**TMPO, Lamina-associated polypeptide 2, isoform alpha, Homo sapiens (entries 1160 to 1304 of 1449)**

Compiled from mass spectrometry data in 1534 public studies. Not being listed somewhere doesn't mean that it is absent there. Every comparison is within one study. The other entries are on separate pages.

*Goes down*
  human MDA-MB-231 triple-negative breast cancer cells; radioresistant vs parental (radiosensitive): 1.7-fold (n=3)
  human MHH-ES-1 Ewing sarcoma cells with doxycycline-inducible EWSR1-FLI1 shRNA; doxycycline-induced EWSR1-FLI1 knockdown vs untreated: 2.2-fold (n=3)
  mitochondria isolated from human MOLM-13 Cas9-expressing leukemia cells; COX4I1 sgRNA vs control sgRNA: 1.3-fold (n=3)
  primary human monocyte-derived macrophages differentiated in vitro from blood CD14+ monocytes; M2c (M-CSF, then IL-10) vs M1 (GM-CSF, then LPS and IFN-γ): 3.7-fold (n=4)
  primary human myotubes differentiated in culture from skeletal muscle myoblasts in serum-free medium; IGF1 supplementation vs none, day 7 of differentiation: 1.7-fold (n=4)
  primary human myotubes differentiated in culture from skeletal muscle myoblasts in serum-free medium; IGF1 supplementation vs none, day 8 of differentiation: 1.8-fold (n=4)
  primary human myotubes differentiated in culture from skeletal muscle myoblasts in serum-free medium; IGF1 supplementation vs none, day 9 of differentiation: 1.9-fold (n=4)
  primary human myotubes differentiated in culture from skeletal muscle myoblasts in serum-free medium; IGF1 supplementation vs none, day 10 of differentiation: 1.9-fold (n=4)
  primary human myotubes differentiated in culture from skeletal muscle myoblasts in serum-free medium; day 10 vs day 1 of differentiation, with IGF1: 1.8-fold (n=4)
  human high-grade serous ovarian cancer cells; BCL2 inhibitor (72 h) vs DMSO: 1.7-fold (n=3)
  human high-grade serous ovarian cancer cells; MEK inhibitor (72 h) vs DMSO: 1.7-fold (n=3)
  pancreatic cells differentiated in vitro from human embryonic stem cell line HUES8; day 59 duct-like organoids vs day 13 pancreatic progenitors: 2-fold (n=3)
  human PC3 prostate cancer cells vs human RWPE-1 benign prostate epithelial cells; PC3 prostate cancer cells vs benign RWPE-1 cells, both in MEM: 2.4-fold (n=3)
  human ReNcell neural stem cells differentiated into neurons; day 8 vs day 0 of neuronal induction, 2D culture: 2.6-fold (n=2)
  human ReNcell neural stem cells differentiated into neurons; day 18 vs day 0 of neuronal induction, 2D culture: 2.6-fold (n=2)
  human ReNcell neural stem cells differentiated into neurons; day 3 vs day 0 of neuronal induction, 3D culture: 1.4-fold (n=2)
  human ReNcell neural stem cells differentiated into neurons; day 8 vs day 0 of neuronal induction, 3D culture: 1.7-fold (n=2)
  human ReNcell neural stem cells differentiated into neurons; day 18 vs day 0 of neuronal induction, 3D culture: 1.8-fold (n=2)
  human RPE1 cells arrested in G1 with palbociclib; palbociclib 6 days vs 2 days: 1.6-fold (n=3)
  human SH-SY5Y neuroblastoma cells; retinoic acid then retinoic acid plus TPA in 3% FBS for 6 days vs undifferentiated: 1.7-fold (n=3)
  human SH-SY5Y neuroblastoma cells; differentiation for 10 days vs undifferentiated, wild type: 6.2-fold (n=3)
  full-thickness skin biopsies from leg wounds of healthy older adults; 2 days after wounding vs 1 day after wounding: 1.3-fold (n=14)
  full-thickness skin biopsies from leg wounds of healthy older adults; 7 days after wounding vs 1 day after wounding: 1.5-fold (n=14)
  skin tape strips from adults with moderate-to-severe atopic dermatitis, abrocitinib arm; abrocitinib 4 weeks vs before treatment, lesional skin: 2.6-fold (n=11)
  sonicate fluid from arthroplasty components removed at revision surgery from people; periprosthetic joint infection vs non-infectious arthroplasty failure: 2.4-fold (n=24)
  in vitro stimulated primary human T cells; chronic vs acute stimulation at day 8: 1.5-fold (n=3)
  intact dorsal forebrain-enriched telencephalic organoids grown from human H9 embryonic stem cells; day 60 vs day 40: 1.3-fold (n=3)
  intact dorsal forebrain-enriched telencephalic organoids grown from human H9 embryonic stem cells; day 90 vs day 60: 1.4-fold (n=3)
  PMA-differentiated human THP-1 macrophages vs human THP-1 cells; PMA-differentiated M0 macrophages vs undifferentiated THP-1 monocytes: 1.7-fold (n=3)
  human UM-Chor1 chordoma cells expressing Cas9; TBXT-inhibiting DARPin D4 vs control DARPin E3_5, both with non-targeting sgRNA: 2.4-fold (n=3)
  human UM-Chor1 chordoma cells expressing Cas9; TBXT-inhibiting DARPin D4 vs control DARPin E3_5, both with IGFBP3 knockout: 2-fold (n=3)
  tissue-engineered human veins; reconditioning with whole blood vs decellularized: 1.4-fold (n=15)
  human WERI-RB1 retinoblastoma cells; etoposide-resistant WERI-ETOR vs parental WERI-RB1: 1.6-fold (n=5)
  human WI-38 fibroblast cells; aging vs control: 5.9-fold

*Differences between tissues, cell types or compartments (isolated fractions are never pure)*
  Homo sapiens; embryonal carcinoma cells vs foreskin fibroblasts: 4.6-fold higher (n=3)
  Homo sapiens; primary adipocytes vs stromal vascular fraction: 10-fold lower (n=7)
  guanidine-HCl extracts of thoracic aortic aneurysm tissue from patients; heparin cation exchange peak vs protein extract: 5.2-fold higher (n=4)
  Homo sapiens; blood outgrowth endothelial cells vs umbilical vein endothelial cells, both untreated: 2.6-fold lower (n=3)
  extracellular vesicles isolated by density gradient from postmortem brain tissue of individuals with Alzheimer's disease; density fraction 4 (endo-lysosomal-enriched EVs) vs fraction 1 (plasma membrane-enriched EVs): 2.6-fold lower (n=8)
  extracellular vesicles isolated by density gradient from postmortem brain tissue of individuals with Alzheimer's disease; density fraction 8 vs fraction 1: 18-fold lower (n=5)
  Homo sapiens; cancer-associated fibroblasts vs cancer cell lines: 1.9-fold lower (n=3)
  Homo sapiens CD4+ T cells; nucleus vs cytosol, resting cells: 6.2-fold higher (n=3)
  cortical brain tissue of healthy adult humans; isolated cerebral vessels vs bulk cortical tissue: 7.2-fold higher (n=4)
  Homo sapiens cultured cells; nucleus vs cytoplasm in mock-infected cells: 2.3-fold higher (n=4)
  Homo sapiens; embryonic stem cells vs foreskin fibroblasts: 3.5-fold higher (n=3)
  laser-microdissected epithelial cells from human fallopian tube lesions and high-grade serous carcinoma; FOXJ1-positive vs FOXJ1-negative epithelium: 1.5-fold lower (n=25)
  Homo sapiens; foreskin fibroblasts vs H9 embryonic stem cells: 1.5-fold lower (n=3)
  Homo sapiens; foreskin fibroblasts vs HS980 embryonic stem cells: 1.6-fold lower (n=3)
  Homo sapiens foreskin fibroblasts; nuclear vs cytoplasmic fraction, mock-infected: 16-fold higher (n=3)
  Homo sapiens; tumor cell regions vs cancer-associated fibroblast regions: 2.4-fold lower (n=3)
  Homo sapiens; immortalized HCMEC/D3 cells vs primary HBMVEC: 1.6-fold higher (n=3)
  Homo sapiens HEK293F cells; nuclear fraction vs cytoplasmic fraction: 6.8-fold higher (n=4)
  human HEK293T cells expressing cleavable epitope-tagged REEP5; microsomes vs cell lysate: 1.5-fold higher (n=3)
  Homo sapiens; hepatic stellate cells vs hepatocytes: 2-fold lower (n=3)
  Homo sapiens; HepG2 cells vs PH5CH hepatocytes: 2.4-fold lower (n=3)
  Homo sapiens; HT-29 cells vs iPSCs: 1.4-fold higher (n=3)
  Homo sapiens; HUVECs vs iPSCs: 3.6-fold lower (n=3)
  Homo sapiens iPSC-derived cortical neurons; neurites vs somata, wild-type ZNF804A: 3.2-fold lower (n=5)
  Homo sapiens; KURAMOCHI vs NIHOVCAR3 cells: 2.1-fold lower (n=6)
  sorted cells of the IDH1-mutant astrocytoma-derived line LGG275 after growth factor withdrawal; CD44-negative GLAST-negative oligodendrocyte-like cells vs CD44-positive GLAST-positive astrocyte-like cells: 2.1-fold higher (n=3)
  extracellular vesicles from human MDA-MB-231 breast cancer cells; MoVes vs small EVs: 4-fold lower (n=3)
  human neural stem cells; nucleus vs whole cell input: 2.8-fold higher (n=4)
  human neural stem cells; nucleus vs cytosol: 4.7-fold higher (n=4)
  Homo sapiens; islets vs exocrine tissue, non-pregnant: 2-fold lower (n=6)
  Homo sapiens; stroma vs tumor epithelium: 2.2-fold lower (n=15)
  Homo sapiens; PC3 vs 22RV1 cells, both vehicle controls in full medium: 3.7-fold lower (n=2)
  Homo sapiens; SCC-25 cells vs HSC-6 cells: 2.4-fold lower (n=3)
  formalin-fixed paraffin-embedded mid-gestation human fetal brain tissue (14-16 gestational weeks); spinal cord vs cerebral cortex: 3.7-fold lower (n=6)
  human SW480 colorectal cancer cells; small extracellular vesicles vs cell lysate: quantified only in SW480 lysate (n=3)
  human SW620 colorectal cancer cells; small membrane-bound remnants vs cell lysate: 18-fold lower (n=3)
  Homo sapiens trophectoderm stem cells; extruded nanovesicles vs whole cell lysate: 3.2-fold lower (n=5)
  Homo sapiens; whole adipose tissue vs stromal vascular fraction: 1.6-fold lower (n=7)
  laser-microdissected formalin-fixed post-mortem human brain tissue; white matter vs cortex in control brain: 2.1-fold higher (n=3)

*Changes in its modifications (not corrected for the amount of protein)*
  S156 phosphorylation (P42166): human BL-2 Burkitt lymphoma cells; 30 min anti-IgM stimulation vs unstimulated, both with DMSO solvent: 1.9-fold lower (n=2)
  S156 phosphorylation (P42167): human Jurkat T cells; activation for 6 h vs unstimulated: 3.5-fold lower (n=3)
  S156 phosphorylation (P42166): human pancreatic ductal adenocarcinoma cells; copanlisib (24 h) vs vehicle control (24 h): 3-fold higher (n=3)
  S156 phosphorylation (P42166): human pancreatic ductal adenocarcinoma cells; copanlisib plus subasumstat (24 h) vs vehicle control (24 h): 3-fold higher (n=3)
  S156 phosphorylation (P42166): human retinal pigment epithelial cells; okadaic acid vs untreated: 2.1-fold higher (n=3)
  S156 phosphorylation (P42167): human RPE-1 retinal pigment epithelial cells; DYRK1A(WT)-SFB overexpression vs parental: 1.4-fold lower (n=4)
  S156 phosphorylation (P42166): human pluripotent stem cells differentiating into cerebral organoids; 4 days vs 0 min of differentiation: 3.1-fold higher (n=4)
  S156 phosphorylation (P42166): human pluripotent stem cells differentiating into cerebral organoids; 8 days vs 0 min of differentiation: 5.5-fold higher (n=4)
  S158 phosphorylation (P42166): human BL-2 Burkitt lymphoma cells; 30 min anti-IgM stimulation vs unstimulated, both with DMSO solvent: 2-fold lower (n=2)
  S158 phosphorylation (P42166): human foreskin fibroblast HFF-1 cells; monkeypox virus infection (12 h) vs mock: 4.2-fold lower (n=5)
  S158 phosphorylation (P42167): human pancreatic ductal adenocarcinoma cells; copanlisib (24 h) vs vehicle control (24 h): 2.2-fold higher (n=3)
  S158 phosphorylation (P42167): human pancreatic ductal adenocarcinoma cells; copanlisib plus subasumstat (24 h) vs vehicle control (24 h): 2.2-fold higher (n=3)
  S158 phosphorylation (P42167): human RPE-1 retinal pigment epithelial cells; DYRK1A(WT)-SFB overexpression vs parental: 2.4-fold lower (n=4)
  S158 phosphorylation (P42167): human RPE-1 retinal pigment epithelial cells; kinase-dead DYRK1A(K188R)-SFB vs wild-type DYRK1A-SFB overexpression: 1.7-fold higher (n=4)
  S159 phosphorylation (P42166): human BL-2 Burkitt lymphoma cells; 30 min anti-IgM stimulation vs unstimulated, both with DMSO solvent: 1.8-fold lower (n=2)
  S159 phosphorylation (P42166): human HCT116 cells; Salmonella infection (2 h) vs uninfected: 1.9-fold lower (n=3)
  S159 phosphorylation (P42166): human HCT116 cells; Salmonella infection for 2 h vs 30 min: 1.9-fold lower (n=3)
  S159 phosphorylation (P42166): human foreskin fibroblast HFF-1 cells; monkeypox virus infection (12 h) vs mock: 3.5-fold lower (n=5)
  S159 phosphorylation (P42166): human foreskin fibroblast HFF-1 cells; monkeypox virus infection (24 h) vs mock: 11-fold lower (n=5)
  S159 phosphorylation (P42166): mononuclear cells from acute myeloid leukemia patient blood, snap-frozen; overnight delay vs direct processing, both snap-frozen: 2.8-fold lower (n=2)
  S159 phosphorylation (P42167): human pancreatic ductal adenocarcinoma cells; copanlisib (24 h) vs vehicle control (24 h): 2.6-fold higher (n=3)
  S159 phosphorylation (P42167): human pancreatic ductal adenocarcinoma cells; copanlisib plus subasumstat (24 h) vs vehicle control (24 h): 2.5-fold higher (n=3)
  S159 phosphorylation (P42167): human pluripotent stem cells differentiating into cerebral organoids; 4 days vs 0 min of differentiation: 1.6-fold higher (n=4)
  S159 phosphorylation (P42167): human pluripotent stem cells differentiating into cerebral organoids; 8 days vs 0 min of differentiation: 2.2-fold higher (n=4)
  S159 phosphorylation (P42166): human T24 bladder cancer cells; hypoxia and glucose deprivation vs normoxia and glucose-replete: 1.9-fold lower (n=3)
  S167 phosphorylation (P42167): human RPE-1 retinal pigment epithelial cells; DYRK1A(WT)-SFB overexpression vs parental: 1.5-fold lower (n=4)
  S168 phosphorylation (P42166): human A549-ACE2 cells; SARS-CoV-2 infection (24 h) vs mock: 3-fold lower (n=3)
  S168 phosphorylation (P42166): human OVCAR5 ovarian cancer cells; cisplatin for 24 h vs untreated, V5 control cells: 4.6-fold higher (n=4)
  S168 phosphorylation (P42167): human pancreatic ductal adenocarcinoma cells; copanlisib plus subasumstat (24 h) vs vehicle control (24 h): 1.6-fold higher (n=3)
  S168 phosphorylation (P42166): human retinal pigment epithelial cells; okadaic acid vs untreated: 1.3-fold higher (n=3)
  S168 phosphorylation (P42167): human RPE-1 retinal pigment epithelial cells; DYRK1A(WT)-SFB overexpression vs parental: 2-fold lower (n=4)
  S168 phosphorylation (P42167): human RPE-1 retinal pigment epithelial cells; kinase-dead DYRK1A(K188R)-SFB vs wild-type DYRK1A-SFB overexpression: 1.7-fold higher (n=4)
  S177 phosphorylation (P42167): human BE(2)-C MYCN-amplified neuroblastoma cells; MitoQ vs untreated: 6.1-fold lower (n=3)
  S18 phosphorylation (P42166): human BT-474 cells; 10% serum (10 min) vs untreated: 19-fold lower (n=4)
  S180 phosphorylation (P42167): mononuclear cells from acute myeloid leukemia patient blood, snap-frozen; overnight delay vs direct processing, both snap-frozen: 2.5-fold lower (n=2)
  S180 phosphorylation (P42167): human RPE1 epithelial cells; DYRK1B-SFB overexpression (doxycycline, 36 h) vs DYRK1B control line: 1.3-fold lower (n=2)
  S180 phosphorylation (P42167): differentiated human SGBS adipocytes at day 12 vs human SGBS preadipocytes; differentiated adipocytes (solvent) vs preadipocytes: 4.2-fold higher (n=4)
  S180 phosphorylation (P42167): human SW-480 colorectal adenocarcinoma cells; LB-100 (4 µM, 12 h) vs untreated: 1.6-fold lower (n=4)
  S184 phosphorylation (P42167): mononuclear cells from acute myeloid leukemia patient blood, snap-frozen; overnight delay vs direct processing, both snap-frozen: 3.8-fold lower (n=2)
  S184 phosphorylation (P42167): human RPE1 epithelial cells; DYRK1B-SFB overexpression (doxycycline, 36 h) vs DYRK1B control line: 1.5-fold lower (n=2)
  S184 phosphorylation (P42167): differentiated human SGBS adipocytes at day 12; 2 µM rosiglitazone vs solvent control: quantified only in solvent (n=4)
  S184 phosphorylation (P42167): differentiated human SGBS adipocytes at day 12 vs human SGBS preadipocytes; differentiated adipocytes (solvent) vs preadipocytes: 2.4-fold higher (n=4)
  S184 phosphorylation (P42167): human pluripotent stem cells differentiating into cerebral organoids; 4 days vs 0 min of differentiation: 1.5-fold higher (n=4)
  S184 phosphorylation (P42167): human pluripotent stem cells differentiating into cerebral organoids; 8 days vs 0 min of differentiation: 1.9-fold higher (n=4)
  S184 phosphorylation (P42166): human SW837 colorectal cancer cells; MRTX1257 (72 h) vs DMSO: 2.4-fold lower (n=4)
  S190 phosphorylation (P42167): human BL-2 Burkitt lymphoma cells; 30 min anti-IgM stimulation vs unstimulated, both with DMSO solvent: 1.4-fold lower (n=2)
  S222 phosphorylation (P42167): human BE(2)-C MYCN-amplified neuroblastoma cells; vincristine vs untreated: 2.1-fold higher (n=3)
  S222 phosphorylation (P42167): mononuclear cells from acute myeloid leukemia patient blood, snap-frozen; overnight delay vs direct processing, both snap-frozen: quantified only in overnight, snap-frozen (n=2)
  S222 phosphorylation (P42167): human PANC-1 pancreatic carcinoma cells; vvDD-IL2 vaccinia virus infection vs mock: 1.4-fold lower (n=4)
  S224 phosphorylation (P42167): mononuclear cells from acute myeloid leukemia patient blood, snap-frozen; overnight delay vs direct processing, both snap-frozen: quantified only in overnight, snap-frozen (n=2)
  S224 phosphorylation (P42167): human MIA PaCa-2 pancreatic cancer cells grown in 3D ultra-low adherence culture; ARS-1620 (24 h) vs DMSO: 5-fold higher (n=3)
  S224 phosphorylation (P42167): human PANC-1 pancreatic carcinoma cells; vvDD-IL2 vaccinia virus infection vs mock: 1.7-fold lower (n=4)
  S250 phosphorylation (P42167): human retinal pigment epithelial cells; okadaic acid vs untreated: 2.4-fold higher (n=3)
  S250 phosphorylation (P42167): human RPE-1 retinal pigment epithelial cells; DYRK1A(WT)-SFB overexpression vs parental: 2-fold lower (n=4)
  S250 phosphorylation (P42167): human RPE-1 retinal pigment epithelial cells; kinase-dead DYRK1A(K188R)-SFB vs wild-type DYRK1A-SFB overexpression: 1.4-fold higher (n=4)
  S265 phosphorylation (P42167): human RPE-1 retinal pigment epithelial cells; kinase-dead DYRK1A(K188R)-SFB vs wild-type DYRK1A-SFB overexpression: 2.7-fold higher (n=4)
  S272 phosphorylation (P42166): human BL-2 Burkitt lymphoma cells; 30 min anti-IgM stimulation vs unstimulated, both with DMSO solvent: 3-fold lower (n=2)
  S301 phosphorylation (P42166): human MIA PaCa-2 cells; 10% serum (10 min) vs untreated: 5.9-fold higher (n=4)
  S306 phosphorylation (P42167): human 5637 bladder cancer cells; hypoxia and glucose deprivation vs normoxia and glucose-replete: 4.5-fold lower (n=3)
  S306 phosphorylation (P42167): human BL-2 Burkitt lymphoma cells; 30 min anti-IgM stimulation vs unstimulated, both with DMSO solvent: 1.5-fold lower (n=2)
  S306 phosphorylation (P42167): FACS-sorted erythroid cells from in vitro differentiation of human CD34+ hematopoietic stem and progenitor cells; orthochromatic stage vs polychromatophilic stage: 3.1-fold lower (n=4)
  S306 phosphorylation (P42167): human HCT116 cells; Salmonella infection (30 min) vs uninfected: 1.7-fold lower (n=3)
  S306 phosphorylation (P42167): human HCT116 cells; Salmonella infection (2 h) vs uninfected: 3.2-fold lower (n=3)
  S306 phosphorylation (P42167): human HCT116 cells; Salmonella infection for 2 h vs 30 min: 1.7-fold lower (n=3)
  S306 phosphorylation (P42167): human RPE1 epithelial cells; DYRK1B-SFB overexpression (doxycycline, 36 h) vs DYRK1B control line: 1.8-fold lower (n=2)
  S306 phosphorylation (P42167): human RPE-1 retinal pigment epithelial cells; DYRK1A(WT)-SFB overexpression vs parental: 2.4-fold lower (n=4)
  S306 phosphorylation (P42167): human RPE-1 retinal pigment epithelial cells; kinase-dead DYRK1A(K188R)-SFB vs wild-type DYRK1A-SFB overexpression: 2.1-fold higher (n=4)
  S306 phosphorylation (P42167): differentiated human SGBS adipocytes at day 12; 2 µM rosiglitazone vs solvent control: quantified only in solvent (n=4)
  S306 phosphorylation (P42167): differentiated human SGBS adipocytes at day 12 vs human SGBS preadipocytes; differentiated adipocytes (solvent) vs preadipocytes: quantified only in solvent (n=4)
  S306 phosphorylation (P42167): human U251 glioblastoma cells; 10 µM ALGERNON (72 h) vs untreated: 1.8-fold higher (n=4)
  S310 phosphorylation (P42166): human BL-2 Burkitt lymphoma cells; 30 min anti-IgM stimulation vs unstimulated, both with DMSO solvent: 1.3-fold higher (n=2)
  S310 phosphorylation (P42166): human BT-474 cells; 10% serum (10 min) vs untreated: 2-fold higher (n=4)